**DTC Mitochondrial dicarboxylate/tricarboxylate transporter DTC in Arabidopsis thaliana**

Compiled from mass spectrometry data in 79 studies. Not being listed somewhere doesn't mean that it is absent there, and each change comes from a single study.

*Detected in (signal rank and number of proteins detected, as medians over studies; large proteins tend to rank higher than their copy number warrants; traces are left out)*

• cell suspension culture: rank 240 of 4800 (1 study)
• root: rank 320 of 4800 (7 studies, 110 to 1800)
• whole plant: rank 380 of 4600 (5 studies, 190 to 900)
• shoot: rank 390 of 4100 (6 studies, 90 to 610)
• leaf trichomes: rank 190 of 940 (1 study)
• cultured cells: rank 380 of 3500 (3 studies, 150 to 520)
• rosette: rank 340 of 2700 (4 studies, 180 to 380)
• leaf: rank 370 of 2600 (14 studies, middle half 230 to 520)
• leaf epidermis: rank 450 of 3700 (1 study)
• leaf epidermis (Arabidopsis thaliana with Fusarium graminearum): rank 500 of 3600 (1 study)
• dry seed: rank 450 of 2800 (1 study)
• seedling: rank 520 of 3800 (20 studies, middle half 270 to 720)
• seedling (Arabidopsis thaliana with Actinacidiphila bryophytorum): rank 440 of 2400 (1 study)
• seedling (Arabidopsis thaliana with Actinacidiphila cocklensis): rank 460 of 2400 (1 study)
• seed: rank 630 of 4400 (2 studies, 620 to 640)
• embryo: rank 510 of 1900 (1 study)
• mature pollen: rank 1400 of 3700 (1 study)

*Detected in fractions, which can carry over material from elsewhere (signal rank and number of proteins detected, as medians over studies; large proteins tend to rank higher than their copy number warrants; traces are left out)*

• root, plasma membrane: rank 26 of 4800 (1 study)
• pollen, mitochondria: rank 30 of 880 (1 study)
• chloroplasts: rank 130 of 3700 (1 study)
• leaf, membranes: rank 200 of 2000 (2 studies, 130 to 260)
• leaf, thylakoid membranes: rank 150 of 1100 (3 studies, 140 to 240)
• inflorescence, nuclei-enriched extract: rank 260 of 3200 (1 study)
• shoot, thylakoids: rank 260 of 2600 (1 study)
• leaf nuclei, nuclear extract: rank 340 of 1600 (1 study)
• seed, polysomes: rank 680 of 5300 (1 study)
• leaf, cell wall: rank 470 of 2300 (1 study)

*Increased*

• cold (5 °C, 7 days) at low light vs 20 °C at standard light, both with dexamethasone, in leaves of hydroponically grown Arabidopsis thaliana plants carrying dexamethasone-inducible Agrobacterium ipt (DEX:IPT): 2.3x
• light-grown vs dark-grown, in Arabidopsis thaliana cell suspension cultures: 1.9x (n=4)

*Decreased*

• 72 h vs 48 h after imbibition, in seeds of Arabidopsis thaliana Col-0: 3.7x (n=3)
• Cvi-0 vs Col-0, imbibed seeds, polysomal fraction, in seeds of Arabidopsis thaliana accession Cvi-0 vs seeds of Arabidopsis thaliana accession Col-0: 2.8x (n=3)

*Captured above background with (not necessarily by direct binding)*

• IMTACT affinity-purified vs crude mitochondrial fraction, flower buds, in mitochondria from flower buds of Arabidopsis thaliana expressing the IMTACT construct: 1.5x (n=4)
• FUL-GFP pull-down vs control anti-GFP IP without FUL-GFP, in anti-GFP immunoprecipitates from nuclei of inflorescence meristems of Arabidopsis thaliana 35S:AP1-GR ap1 cal plants: quantified only in IM FUL-GFP IP (n=2)
• MTF BirA mitochondrial pull-down vs wild-type control pull-down, in streptavidin pull-downs of mitochondria from Arabidopsis thaliana root cell cultures: 2.3x (n=3)
• GFP-FREE1 pull-down vs GFP alone, in anti-GFP pull-downs from Arabidopsis thaliana seedlings: quantified only in GFP-FREE1 (n=3)
• SWP73B-YFP pull-down vs YFP-only control, in anti-GFP pull-downs from three-week-old Arabidopsis thaliana plants: 2.1x (n=6)
• SWP73A-YFP pull-down vs YFP-only control, in anti-GFP pull-downs from three-week-old Arabidopsis thaliana plants: 2.1x (n=6)
• AtMC3-GFP pull-down vs wild-type (no GFP) pull-down, both well-watered, in anti-GFP pull-downs from 3-week-old Arabidopsis thaliana plants: 4.2x (n=4)
• AtMC3-GFP pull-down vs wild-type (no GFP) pull-down, both after water withdrawal for 5 days, in anti-GFP pull-downs from 3-week-old Arabidopsis thaliana plants: 4.7x (n=4)